== VIT_05s0049g01790 Large ribosomal subunit protein uL14, Vitis vinifera [F6HZQ0] ==

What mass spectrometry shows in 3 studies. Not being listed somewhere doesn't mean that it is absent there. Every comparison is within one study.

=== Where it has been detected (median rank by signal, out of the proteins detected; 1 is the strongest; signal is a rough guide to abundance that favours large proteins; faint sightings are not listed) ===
* berry mesocarp: no. 170 of 1400 (1 study)
* leaf petiole (Vitis vinifera with Grapevine red blotch virus): no. 370 of 4000 (1 study)
* leaf petiole: no. 420 of 3900 (1 study)
* berry skin: no. 580 of 1000 (1 study)
* berry skin (Vitis vinifera with Vitis berlandieri with Vitis riparia): no. 700 of 1000 (1 study)
* leaf: no. 1400 of 2900 (1 study)
* leaf (Vitis vinifera with Grapevine red blotch virus): no. 1700 of 3000 (1 study)
* young leaf (Vitis vinifera with Grapevine red blotch virus): no. 1500 of 2400 (1 study)
* young leaf: no. 1600 of 2400 (1 study)

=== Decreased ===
* berry mesocarp of Niagara Rosada grapevine; veraison vs pre-veraison: 4.4-fold (n=3)
* berry mesocarp of Niagara Rosada grapevine; post-veraison vs pre-veraison: 12-fold (n=3)
* berry mesocarp of Niagara Rosada grapevine; post-veraison vs veraison: 2.7-fold (n=3)